Title: Homo sapiens TFDP1 Transcription factor Dp-1 [Q14186]

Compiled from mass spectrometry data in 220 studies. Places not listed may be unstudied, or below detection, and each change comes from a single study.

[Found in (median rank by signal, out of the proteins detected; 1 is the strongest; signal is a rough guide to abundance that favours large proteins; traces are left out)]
* HL-60 cells  no. 1200 of 5400 (3 studies, 1000 to 2900)
* Flp-In 293 cells  no. 1900 of 7700 (1 study)
* Flp-In T-REx 293 cells  no. 2500 of 8300 (1 study)
* pancreatic cancer cells  no. 2300 of 6300 (1 study)
* HCT-15 cells  no. 2300 of 5900 (2 studies, 1300 to 3300)
* T-REx-293 cells  no. 2500 of 7100 (2 studies, 2200 to 2800)
* JJN-3 cells  no. 2800 of 8400 (1 study)
* lymphoma cell lines  no. 3300 of 9100 (1 study)
* melanoma cells  no. 3000 of 7400 (1 study)
* MOLM-13 cells  no. 2900 of 6600 (2 studies, 1800 to 4000)
* luminal progenitor cells  no. 2700 of 5800 (1 study)
* SCaBER cells  no. 2900 of 5400 (1 study)
* cancer cell lines  no. 3500 of 7300 (1 study)
* DLD-1 cells  no. 4000 of 9300 (2 studies, 3800 to 4200)
* MM.1S cells  no. 3400 of 7000 (3 studies, 2700 to 4300)
* 1321N1 cells  no. 4300 of 11000 (1 study)
* Caco-2 cells (Homo sapiens with Severe acute respiratory syndrome coronavirus 2)  no. 2900 of 4900 (1 study)
* HaCaT cells (Homo sapiens with Human alphaherpesvirus 1)  no. 3300 of 5800 (1 study)
* COR-L24 cells  no. 4000 of 8500 (1 study)
* RS4;11 cells  no. 3300 of 5800 (1 study)
* brain endothelial cells  no. 4000 of 8500 (1 study)
* MDA-MB-468 cells  no. 4500 of 11000 (1 study)
* LS180 cells  no. 4600 of 11000 (1 study)
* K562 cells  no. 3800 of 7300 (5 studies, 720 to 5300)
* U-937 cells  no. 3400 of 5800 (1 study)
* OCI-Ly1 cells  no. 4000 of 7900 (1 study)
* cultured breast cell line  no. 3800 of 6900 (1 study)
* A375 cells  no. 3600 of 6200 (5 studies, 3000 to 4300)
* AML cells  no. 3400 of 5700 (1 study)
* HT-29 cells  no. 4400 of 9100 (3 studies, 4000 to 4600)
* THP-1 cells  no. 3500 of 5900 (6 studies, 1100 to 4100)
* SUM159PT cells  no. 3800 of 6800 (2 studies, 2700 to 4800)
* Jurkat cells  no. 4000 of 7700 (5 studies, 1200 to 4500)
* aortic endothelial cells  no. 4300 of 8600 (1 study)
* SD-1 cells  no. 3500 of 5700 (1 study)
* LP-1 cells  no. 4200 of 8100 (1 study)
* kidney endothelial cells  no. 4300 of 8500 (1 study)
* PL-21 cells  no. 3600 of 5700 (1 study)
* ML-2 cells  no. 3600 of 5800 (1 study)
* OPM-2 cells  no. 4300 of 8100 (1 study)
* HEK293 cells  no. 4000 of 7300 (19 studies, middle half 3400 to 4900)
* HMy2.C1R cells  no. 4200 of 7700 (1 study)
* lung endothelial cells  no. 4400 of 8500 (1 study)
* MFM223 and MDA-MB-231 cells  no. 4000 of 6900 (1 study)
* Huh7 cells  no. 4600 of 9000 (2 studies, 3800 to 5300)
* MD55A3 cells  no. 4200 of 7700 (1 study)
* MV4-11 cells  no. 4000 of 6700 (3 studies, 2800 to 4400)
* HAP1 cells  no. 4200 of 7600 (5 studies, 2100 to 5200)
* TIG-3 cells  no. 4000 of 6700 (1 study)
* SIG-M5 cells  no. 3700 of 5800 (1 study)
* liver endothelial cells  no. 4500 of 8400 (1 study)
* tumor pericytes  no. 3700 of 5600 (1 study)
* colorectal cancer organoids  no. 3900 of 6300 (2 studies, 3800 to 4000)
* MM6 cells  no. 3800 of 5900 (1 study)
* HEK293 Flp-In cells  no. 4600 of 8400 (1 study)
* HEK293T cells  no. 4300 of 7300 (12 studies, middle half 3000 to 4900)
* SU.86.86 cells  no. 4400 of 7900 (1 study)
* Merkel cell carcinoma xenograft tumor (Homo sapiens with Mus musculus)  no. 5200 of 11000 (1 study)
* A549 cells (Homo sapiens with Influenza A virus)  no. 4700 of 8800 (2 studies, 3300 to 6100)
* KBM-7 cells  no. 4400 of 7500 (1 study)
* Mono-Mac-6 cells  no. 3900 of 6000 (1 study)
* OVCAR-8 cells  no. 3900 of 6000 (1 study)
* cardiac endothelial cells  no. 4600 of 8400 (1 study)
* HUVEC  no. 4800 of 8900 (2 studies, 4300 to 5300)
* SW620 cells  no. 4500 of 7900 (1 study)
* PLB-985 cells  no. 3900 of 5900 (1 study)
* HCT116 cells  no. 4100 of 6500 (12 studies, middle half 3400 to 4200)
* NCI-H929 cells  no. 4700 of 8500 (1 study)
* PANC-1 cells  no. 4600 of 7800 (1 study)
* SET-2 cells  no. 4000 of 5900 (1 study)
* Ewing sarcoma xenograft tumors (Homo sapiens with Mus musculus)  no. 3900 of 5600 (1 study)
* NB1 cells  no. 4800 of 8300 (2 studies, 4500 to 5100)
* LS1034 cells  no. 4700 of 7900 (1 study)
* KYSE-270 cells  no. 4800 of 8300 (1 study)
* embryonic stem cells  no. 5000 of 8900 (3 studies, 3700 to 6500)
* endothelial colony forming cells  no. 4900 of 8300 (1 study)
* blood outgrowth endothelial cells  no. 4900 of 8300 (1 study)
* MelJuSo cells  no. 4400 of 6700 (1 study)
* MCF10A cells  no. 4900 of 8400 (2 studies, 4300 to 5500)
* SKM-1 cells  no. 4200 of 6000 (1 study)
* U2OS cells  no. 4800 of 8000 (3 studies, 4100 to 5500)
* MDA-MB-231 cells  no. 4800 of 8000 (6 studies, 2600 to 5600)
* MOLT-4 cells  no. 4200 of 6100 (1 study)
* HT-1080 cells  no. 4900 of 8200 (3 studies, 2900 to 6200)
* GP2d cells  no. 4300 of 6200 (1 study)
* HaCaT cells  no. 5000 of 8400 (3 studies, 3100 to 5300)
* SH-SY5Y cells  no. 5100 of 8700 (3 studies, 3900 to 5400)
* Ishikawa cells  no. 4500 of 6800 (1 study)
* MEG-01 cells  no. 4700 of 7400 (1 study)
* K029A cells  no. 4300 of 6300 (1 study)
* A2780 cells  no. 4800 of 7600 (2 studies, 4700 to 5000)
* SW1463 cells  no. 5200 of 8600 (1 study)
* Ramos cells  no. 4500 of 6600 (1 study)
* CD4+ T cells  no. 4900 of 7700 (2 studies, 4400 to 5400)
* D283 Med cells  no. 5400 of 9600 (1 study)
* HFFF-TERT fibroblasts  no. 4700 of 7000 (1 study)
* iPSC-derived cardiomyocytes  no. 5300 of 8600 (2 studies, 4200 to 6300)
* RKO cells  no. 4900 of 7300 (1 study)
* SW480 cells  no. 5300 of 8500 (3 studies, 4800 to 5600)
* leukemic stem/progenitor cells  no. 5100 of 7800 (1 study)
* NCI-H1568 cells  no. 4900 of 7200 (1 study)
* SNU-C5 cells (Homo sapiens with Escherichia coli)  no. 5500 of 9100 (1 study)
* A549 cells  no. 5200 of 8000 (5 studies, 3000 to 6400)
* LPS141 cells  no. 5300 of 8200 (1 study)
* MIA PaCa-2 cells  no. 5100 of 7800 (2 studies, 4500 to 5700)
* SNU-C5 cells  no. 5200 of 8000 (1 study)
* HFFF-TERT fibroblasts (Homo sapiens with Vaccinia virus)  no. 4900 of 7200 (1 study)
* KCNR cells  no. 5400 of 8700 (1 study)
* mesenchymal stem cells  no. 5100 of 7500 (1 study)
* colorectal tumor  no. 5900 of 10000 (1 study)
* prostate cancer cells  no. 5800 of 9600 (1 study)
* MAST109 cells  no. 5500 of 8700 (1 study)
* hTERT RPE-1 cells  no. 5200 of 7800 (2 studies, 4800 to 5600)
* MCF7 cells  no. 5500 of 8600 (3 studies, 5400 to 5600)
* NCI-H660 cells  no. 5800 of 9500 (1 study)
* induced pluripotent stem cells  no. 5800 of 9600 (3 studies, 5200 to 6200)
* RC-K8 cells  no. 5300 of 7800 (1 study)
* iPSC-derived dopaminergic neurons  no. 5600 of 8800 (1 study)
* Mast97 cells  no. 5600 of 8700 (1 study)
* NALM-6 cells  no. 5500 of 8100 (1 study)
* SK-MEL-147 cells  no. 5500 of 8000 (1 study)
* HepG2 cells  no. 5700 of 8200 (3 studies, 5100 to 5900)
* embryoid bodies  no. 6400 of 9500 (1 study)
* SK-MEL-28 cells  no. 7100 of 11000 (1 study)

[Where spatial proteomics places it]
* nucleus  U2OS cells, NCI-H1568 cells, HEK293 cells
* cytosol, including cytoskeleton  HCC827 cells

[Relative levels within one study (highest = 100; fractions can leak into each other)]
* HCC1937 cells 100, MDA-MB-468 cells 94, BT-549 cells 76, HCC1599 cells 63, down to HCC2157 cells 45
* 380 cells 100, MN-60 cells 96, MHH-CALL-2 cells 90, NALL-1 cells 86, down to HPB-ALL cells 11
* MOLT-16 cells 100, MOLT-3 cells 98, CCRF-CEM cells 92, P12-ICHIKAWA cells 90, down to NALM-16 cells 13
* COR-L24 cells 100, SU.86.86 cells 80, KYSE-270 cells 67, TT cells 40
* fractions of neural stem cells: nucleus 100, whole 37, cytosol 31
* NOMO-1 cells 100, K562 cells 45, MOLM-16 cells 41

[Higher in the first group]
* EBV infection (2 days) vs uninfected — primary B cells isolated from human peripheral blood and cultured — 1.9× (n=3)
* EBV infection (4 days) vs uninfected — primary B cells isolated from human peripheral blood and cultured — 3.7× (n=3)
* EBV infection (7 days) vs uninfected — primary B cells isolated from human peripheral blood and cultured — 3.2× (n=3)
* EBV infection (14 days) vs uninfected — primary B cells isolated from human peripheral blood and cultured — 2.5× (n=3)
* EBV infection (28 days) vs uninfected — primary B cells isolated from human peripheral blood and cultured — 2.6× (n=3)
* heat shock vs control — crude chromatin fraction of human HEK293 cells — 1.6× (n=3)
* passage 0 vs day 17 of differentiation — human induced pluripotent stem cells differentiated into keratinocytes in culture — 1.7× (n=5)
* day 10 of neuronal differentiation vs undifferentiated iPSCs — human KOLF2.1J iPSCs differentiated into neurons in culture — 2.7× (n=5)
* day 14 of neuronal differentiation vs undifferentiated iPSCs — human KOLF2.1J iPSCs differentiated into neurons in culture — 3.4× (n=5)
* day 21 of neuronal differentiation vs undifferentiated iPSCs — human KOLF2.1J iPSCs differentiated into neurons in culture — 6.1× (n=5)
* chronic BRAF-inhibitor resistant vs parental, both DMSO-treated — human K029A melanoma cells — 2.1× (n=3)
* MALAT1 knockdown vs negative control — human LM3 hepatocellular carcinoma cells — quantified only in MALAT1 knockdown (n=3)
* large cell neuroendocrine carcinoma vs adenocarcinoma — early-stage non-small cell lung cancer tumours — 1.8× (n=10)

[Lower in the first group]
* gefitinib (48 h) vs untreated, both with control siRNA — human A431 epidermoid carcinoma cells — 1.4× (n=3)
* gefitinib (48 h) vs untreated, both with BCL6 siRNA — human A431 epidermoid carcinoma cells — 1.4× (n=3)
* tazemetostat vs DMSO, wild-type HIV-1 infection — human CD4+ T cells infected in vitro with wild-type HIV-1 — 1.9× (n=6)
* covalent PIN1 inhibitor CL41 vs DMSO — cultured human cells — 1.3× (n=2)
* FBL knockdown vs scrambled control, 96 h — cultured human cells — 1.4× (n=3)
* 5 µM FRB44 vs untreated — patient-derived GNS166 glioma stem cells cultured as adherent neural stem cell cultures — 1.7× (n=4)
* 5 µM FRB56 vs untreated — patient-derived GNS166 glioma stem cells cultured as adherent neural stem cell cultures — 1.9× (n=4)
* auxin-induced UPF1 depletion (24 h) vs DMSO — human HCT116 cells with auxin-inducible degron-tagged UPF1 — 1.5× (n=4)
* indisulam (24 h) vs DMSO — human HCT116 cells — 1.5× (n=6)
* MG132 vs DMSO in complete medium — human HEK293T cells — 1.5× (n=4)
* MG132 vs DMSO in cysteine-free medium — human HEK293T cells — 1.8× (n=4)
* venetoclax-azacitidine resistant subline vs parental — human HL-60 acute myeloid leukemia cells — 2.4× (n=4)
* Torin2 (24 h) vs DMSO — human HMC3 microglial cells — 1.5× (n=3)
* DMAG-17 (3 days) vs untreated — proliferative early-passage human IMR90 lung fibroblasts — 1.6× (n=3)
* day 1 vs day 0 of neuronal differentiation — H9 human embryonic stem cells differentiating into induced neurons by NGN2 induction — 1.4× (n=2)
* day 2 vs day 0 of neuronal differentiation — H9 human embryonic stem cells differentiating into induced neurons by NGN2 induction — 1.9× (n=2)
* day 4 vs day 0 of neuronal differentiation — H9 human embryonic stem cells differentiating into induced neurons by NGN2 induction — 2.4× (n=2)
* day 6 vs day 0 of neuronal differentiation — H9 human embryonic stem cells differentiating into induced neurons by NGN2 induction — 2.2× (n=2); this study has 3 more such comparisons
* day 7 of neuronal induction vs undifferentiated iPSCs — human iPSC-derived cells carrying doxycycline-inducible NGN2, cultured feeder-free — 2.2× (n=3)
* day 14 of neuronal induction vs undifferentiated iPSCs — human iPSC-derived cells carrying doxycycline-inducible NGN2, cultured feeder-free — 1.9× (n=3)
* day 60 vs day 5 of maturation, cTnC D65A mutant — human iPSC-derived cardiomyocytes — 6× (n=3)
* day 17 of differentiation vs day 0 — human induced pluripotent stem cells differentiated into keratinocytes in culture — 1.6× (n=5)
* day 1 vs day 0 of doxycycline-induced NGN3 differentiation — human NGN3-inducible iPSC-derived neurons (NGN3m line) differentiated in culture — quantified only in Day 0 (n=3)
* day 3 vs day 0 of doxycycline-induced NGN3 differentiation — human NGN3-inducible iPSC-derived neurons (NGN3m line) differentiated in culture — quantified only in Day 0 (n=3)
* day 5 vs day 0 of doxycycline-induced NGN3 differentiation — human NGN3-inducible iPSC-derived neurons (NGN3m line) differentiated in culture — quantified only in Day 0 (n=3)
* pitavastatin (24 h) vs DMSO, in BRAF-inhibitor resistant cells — human K029A melanoma cells — 1.3× (n=3)
* pitavastatin (24 h) vs DMSO, in LacZ-expressing cells — chronically BRAF-inhibitor adapted human K029A melanoma cells — 1.4× (n=3)
* LNCaP prostate cancer cells vs benign RWPE-1 cells, both in MEM — human LNCaP prostate cancer cells vs human RWPE-1 benign prostate epithelial cells — 1.7× (n=3)
* 10 nM R1881 vs ethanol vehicle — human LNCaP cells grown in charcoal-stripped serum medium — quantified only in vehicle (n=3)
* compound T (48 h) vs DMSO — human LNCaP cells — 1.5× (n=3)
* palbociclib (7 days) vs DMSO, in serum-containing medium — human MDA-MB-231 breast cancer cells — 1.6× (n=2)
* palbociclib (7 days) vs DMSO, serum-free medium for the last 24 h — human MDA-MB-231 breast cancer cells — 1.4× (n=3)
* WEHI-092 (6 h) vs DMSO — human MDA-MB-231 breast cancer cells — 1.5× (n=5)
* YKL-06-102 (24 h) vs DMSO — human MM.1S multiple myeloma cells — 1.4× (n=2)
* 100 nM crenolanib vs DMSO control — human MOLM-14 acute myeloid leukemia cells — 1.6× (n=3)
* wheldone (1 µM, 24 h) vs DMSO — human OV231 ovarian cancer cells — 1.6× (n=3)
* wheldone (1 µM, 24 h) vs DMSO — human OV81.2 ovarian cancer cells — 1.7× (n=3)
* 5 uM brequinar (7 days) vs DMSO — human PaTu-8902 pancreatic cancer cells — 1.5× (n=3)
* compound T (48 h) vs DMSO — human PC3 cells — 2× (n=3)
* KSFM vs MEM culture medium in RWPE-1 cells — human RWPE-1 benign prostate epithelial cells — 1.8× (n=3)
* differentiation for 10 days vs undifferentiated, wild type — human SH-SY5Y neuroblastoma cells — 2.2× (n=3)
* 10-fold excess cysteine vs complete medium (24 h) — human SKBR3 cells — 1.6× (n=3)
* MZ1-resistant vs parental — human SUM159 breast cancer cells — 2.1× (n=4)
* etoposide-resistant WERI-ETOR vs parental WERI-RB1 — human WERI-RB1 retinoblastoma cells — 1.9× (n=5)

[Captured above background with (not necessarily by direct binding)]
* RING1B pull-down vs IgG control, cycling cells — anti-RING1B pull-downs from human fibroblasts vs anti-IgG pull-downs from human fibroblasts — quantified only in Cycling RING1B (n=3)
* RING1B pull-down vs IgG control, quiescent cells — anti-RING1B pull-downs from human fibroblasts vs anti-IgG pull-downs from human fibroblasts — quantified only in Quiescent RING1B (n=3)
* HCE1-HA pull-down vs untagged RH control pull-down — anti-HA pull-downs from human foreskin fibroblasts infected with Toxoplasma gondii RH strain — quantified only in HCE1-HA (n=2)
* HDAC1-FLAG pull-down vs control pull-down — anti-FLAG pull-downs from human HAP1 cells — quantified only in HDAC1-FLAG (n=3)
* E2F1 immunoprecipitation in wild-type cells vs E2F1 knockout cells — anti-E2F1 immunoprecipitates from human HCT116 wild-type cells vs anti-E2F1 immunoprecipitates from human HCT116 E2F1 CRISPR knockout cells — quantified only in WT untreated (n=3)
* E2F1 immunoprecipitation in wild-type cells treated with T1-44 vs E2F1 knockout cells — anti-E2F1 immunoprecipitates from human HCT116 wild-type cells vs anti-E2F1 immunoprecipitates from human HCT116 E2F1 CRISPR knockout cells — quantified only in WT + T1-44 (n=3)
* anti-IGF2BP3 pull-down vs control IgG, DMSO vehicle — anti-IGF2BP3 or control IgG immunoprecipitates from human HCT116 cells — quantified only in IGF2BP3 DMSO (n=3)
* anti-IGF2BP3 pull-down vs control IgG, tunicamycin — anti-IGF2BP3 or control IgG immunoprecipitates from human HCT116 cells — quantified only in IGF2BP3 tunicamycin (n=3)
* anti-IGF2BP3 pull-down with RNase wash vs control IgG, DMSO vehicle — anti-IGF2BP3 or control IgG immunoprecipitates from human HCT116 cells — quantified only in IGF2BP3 DMSO RNase (n=3)
* SH-SZT2 pull-down (starved) vs SH-GFP pull-down — anti-Strep pull-downs from human HEK293 Flp-In T-REx cells inducibly expressing SH-tagged bait — quantified only in SZT2 starved (n=6)
* BirA-RAD18 vs BirA control, both UV-exposed with biotin — streptavidin pull-downs from human HEK-293 cells expressing AP-ubiquitin and BirA constructs — 2.2× (n=3)
* HDAC1-BirA* pull-down vs BirA*-NLS — streptavidin pull-downs from human HEK293T cells transiently expressing BirA* fusion proteins — 2.6× (n=3)
* N-terminal BirA-PAX3-FOXO1 proximity labelling vs BirA alone — streptavidin pull-downs of biotinylated proteins from human HEK293T cells — 2.8× (n=4)
* GFP-TRIB3 pull-down vs GFP alone — anti-GFP pull-downs from human HEK293T cells transiently expressing GFP-fusion proteins — 9.1× (n=3)
* GFP-TRIB3 C-terminal deletion pull-down vs GFP alone — anti-GFP pull-downs from human HEK293T cells transiently expressing GFP-fusion proteins — 12× (n=3)
* EZH2 ProtA-TurboID vs IgG control, after DMSO — human NCI-H69 small cell lung cancer cells — 2.5× (n=3)
* TurboID-TRIM52 pull-down vs TurboID-EGFP pull-down, both untreated — streptavidin pull-downs of biotinylated proteins from human RKO cells expressing TurboID-TRIM52 vs streptavidin pull-downs of biotinylated proteins from human RKO cells expressing TurboID-EGFP — 6.3× (n=3)

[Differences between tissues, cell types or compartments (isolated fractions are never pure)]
* nucleus vs cytosol, resting cells — Homo sapiens CD4+ T cells — 1.9× higher (n=3)
* nuclear fraction vs cytoplasmic fraction — Homo sapiens HEK293F cells — 3× higher (n=4)
* hiPS cells vs HEK293 cells, both carrying inducible KRAB-dCas9 — Homo sapiens — 5.5× lower (n=3)
* nucleus vs whole cell input — human neural stem cells — 2.6× higher (n=4)
* nucleus vs cytosol — human neural stem cells — 3.1× higher (n=4)

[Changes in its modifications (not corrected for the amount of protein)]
* S23 phosphorylation (Q14186): hypoxia and glucose deprivation vs normoxia and glucose-replete — human 5637 bladder cancer cells — 1.8× lower (n=3)
* S23 phosphorylation (Q14186): orthochromatic stage vs polychromatophilic stage — FACS-sorted erythroid cells from in vitro differentiation of human CD34+ hematopoietic stem and progenitor cells — 3.8× lower (n=4)
* S23 phosphorylation (Q14186): MRTX1257 (24 h) vs DMSO — human NCI-H358 lung cancer cells — 2.5× lower (n=4)
* S23 phosphorylation (Q14186): MRTX1257 (24 h) vs DMSO — human MIA PaCa-2 pancreatic cancer cells — 3.5× lower (n=4)
* S23 phosphorylation (Q14186): cisplatin for 24 h vs untreated, V5-CT45 cells — human OVCAR5 ovarian cancer cells — 2.9× lower (n=4)
* S23 phosphorylation (Q14186): copanlisib (24 h) vs vehicle control (24 h) — human pancreatic ductal adenocarcinoma cells — 2.3× lower (n=3)
* S23 phosphorylation (Q14186): copanlisib plus subasumstat (24 h) vs vehicle control (24 h) — human pancreatic ductal adenocarcinoma cells — 2.1× lower (n=3)
* S23 phosphorylation (Q14186): okadaic acid vs untreated — human retinal pigment epithelial cells — 1.7× lower (n=3)
* S23 phosphorylation (Q14186): DYRK1A(WT)-SFB overexpression vs parental — human RPE-1 retinal pigment epithelial cells — 3.1× lower (n=4)
* S23 phosphorylation (Q14186): kinase-dead DYRK1A(K188R)-SFB vs wild-type DYRK1A-SFB overexpression — human RPE-1 retinal pigment epithelial cells — 4× higher (n=4)
* S23 phosphorylation (Q14186): MRTX1257 (24 h) vs DMSO — human SW837 colorectal cancer cells — 1.7× lower (n=4)
* S23 phosphorylation (Q14186): 10 µM ALGERNON (72 h) vs untreated — human U251 glioblastoma cells — 1.9× higher (n=4)
* T388 phosphorylation (Q14186): DYRK1B-SFB overexpression (doxycycline, 36 h) vs DYRK1B control line — human RPE1 epithelial cells — 2× lower (n=2)